PPA1 (Uncharacterized protein), Cavia porcellus [H0VQ28]

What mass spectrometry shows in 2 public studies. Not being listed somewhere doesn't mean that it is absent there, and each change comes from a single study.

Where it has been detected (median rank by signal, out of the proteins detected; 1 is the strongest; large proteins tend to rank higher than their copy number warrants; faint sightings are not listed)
  retina [#230 of 6600 (1 study)]
  choroid [#350 of 6700 (1 study)]
  sclera [#480 of 6100 (1 study)]
  cochlea [#660 of 1300 (1 study)]